## Candida albicans Aldehyde dehydrogenase (orf19.13487) [A0A1D8PC76]

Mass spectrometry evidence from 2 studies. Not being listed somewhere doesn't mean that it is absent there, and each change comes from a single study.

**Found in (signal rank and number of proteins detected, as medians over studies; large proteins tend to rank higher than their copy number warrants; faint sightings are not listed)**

cultured cells [no. 1000 of 3300 (1 study)]
bone marrow-derived macrophages (Mus musculus with Candida albicans) [no. 3600 of 9300 (1 study)]

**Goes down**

Candida albicans SC5314 cells | Spider medium vs YNB minimal medium | 1.7× (n=4)